== Prolylhydroxyproline ==

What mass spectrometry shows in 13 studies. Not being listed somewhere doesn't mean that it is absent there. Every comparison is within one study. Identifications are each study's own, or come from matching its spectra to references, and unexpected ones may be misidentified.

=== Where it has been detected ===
  blood plasma (Homo sapiens)  6 studies
  urine (Homo sapiens)  2 studies
  right ventricle (Rattus norvegicus)  2 studies
  MDCK cells (Canis lupus familiaris)  1 study
  HT-1080 cells (Homo sapiens)  1 study
  blood plasma (Mus musculus)  1 study
  feces (Mus musculus)  1 study
  blood serum (Mus musculus)  1 study
  cultured kidney cells (Mus musculus)  1 study
  feces (microbial community with Homo sapiens)  1 study

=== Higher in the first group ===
  right ventricular free wall of adult male rats; monocrotaline with vehicle vs control: 1.9-fold (n=10)

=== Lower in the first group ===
  stool of people with primary Clostridioides difficile infection; week 2 vs week 1 after diagnosis: 7.6-fold (n=46)
  stool of people with primary Clostridioides difficile infection; week 4 vs week 1 after diagnosis: 11-fold (n=36)
  canine MDCK kidney cells; Exoc5 knockdown vs control: 2.4-fold (n=6)
  right ventricular free wall of adult male rats; SC144 vs vehicle, both in monocrotaline rats: 1.7-fold (n=10)